**SPAC32A11.02c (Putative cell signaling protein), Schizosaccharomyces pombe**

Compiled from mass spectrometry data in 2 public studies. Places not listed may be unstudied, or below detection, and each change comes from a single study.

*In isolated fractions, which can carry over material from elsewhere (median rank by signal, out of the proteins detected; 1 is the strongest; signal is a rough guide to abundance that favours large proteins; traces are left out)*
- cultured cells, culture medium; no. 400 of 2800 (1 study)

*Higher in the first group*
- Schizosaccharomyces pombe whole-cell lysates; phosphate-free medium for 4 h vs before starvation: 3.4-fold
- Schizosaccharomyces pombe whole-cell lysates; phosphate-free medium for 8 h vs before starvation: 6.6-fold
- Schizosaccharomyces pombe whole-cell lysates; phosphate-free medium for 12 h vs before starvation: 5.5-fold
- Schizosaccharomyces pombe whole-cell lysates; phosphate-free medium for 24 h vs before starvation: 4.9-fold